Title: coa3a (Cytochrome c oxidase assembly factor 3 homolog, mitochondrial), Danio rerio

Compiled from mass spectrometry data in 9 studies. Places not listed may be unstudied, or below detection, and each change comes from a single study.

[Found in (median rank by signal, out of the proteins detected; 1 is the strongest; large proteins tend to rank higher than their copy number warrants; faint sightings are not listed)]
- brain | #240 of 800 (1 study)
- liver | #920 of 5200 (1 study)
- retina | #710 of 1300 (1 study)
- larva | #830 of 1300 (1 study)
- larval trunk | #1800 of 5700 (1 study)
- endothelial cells | #1300 of 2000 (1 study)
- embryo | #2600 of 5700 (2 studies, 1500 to 3600)
- PAC2 cells | #4000 of 6400 (1 study)